PHPT1 (14 kDa phosphohistidine phosphatase), Macaca mulatta [H9ER03]

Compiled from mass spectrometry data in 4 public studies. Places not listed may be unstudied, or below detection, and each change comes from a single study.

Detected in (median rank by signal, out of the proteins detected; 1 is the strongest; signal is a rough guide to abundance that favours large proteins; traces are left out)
• pituitary gland; #820 of 7200 (1 study)
• frontal pole; #810 of 6000 (1 study)
• skeletal muscle; #520 of 2000 (1 study)
• primary visual cortex; #450 of 1200 (1 study)
• entorhinal cortex; #480 of 1300 (1 study)
• fallopian tube; #1100 of 6400 (1 study)
• uterus; #1100 of 4800 (1 study)
• dorsolateral prefrontal cortex; #610 of 1100 (1 study)
• kidney; #1800 of 5900 (1 study)
• hypothalamus; #1900 of 6100 (1 study)
• femoral vein; #1500 of 3300 (1 study)
• femoral artery; #1500 of 3500 (1 study)
• thyroid gland; #1800 of 5000 (1 study)
• stomach; #2100 of 6600 (1 study)
• superior temporal gyrus; #2100 of 6000 (1 study)
• heart; #1600 of 3300 (1 study)
• supramarginal gyrus; #2200 of 6200 (1 study)
• adrenal gland; #2400 of 7100 (1 study)
• duodenum; #2200 of 5900 (1 study)
• ovary; #2000 of 4400 (1 study)
• spleen; #2500 of 6400 (1 study)
• carotid artery; #2100 of 4500 (1 study)
• pancreas; #2300 of 5300 (1 study)
• liver; #3100 of 4900 (1 study)
• thymus; #4500 of 6800 (1 study)

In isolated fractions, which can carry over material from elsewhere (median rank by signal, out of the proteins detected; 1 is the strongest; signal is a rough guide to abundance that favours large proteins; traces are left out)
• prefrontal cortex, heat-stable fraction; #88 of 1200 (1 study)

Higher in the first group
• gestation day 110 vs day 85 — albumin-depleted amniotic fluid from pregnant rhesus macaques — 2x (n=7)
• gestation day 135 vs day 85 — albumin-depleted amniotic fluid from pregnant rhesus macaques — 1.7x (n=7)